## TCDM_01578, Succinyl-CoA:3-ketoacid-coenzyme A transferase, Trypanosoma cruzi [V5DQB8]

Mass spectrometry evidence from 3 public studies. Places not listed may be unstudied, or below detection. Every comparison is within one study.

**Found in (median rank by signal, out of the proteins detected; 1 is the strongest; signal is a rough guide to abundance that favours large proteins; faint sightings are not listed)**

- cultured cells; #210 of 3200 (3 studies, 120 to 280)
- cultured cells (Trypanosoma cruzi with Rattus norvegicus); #350 of 3100 (1 study)
- cultured cells; #500 of 1900 (1 study)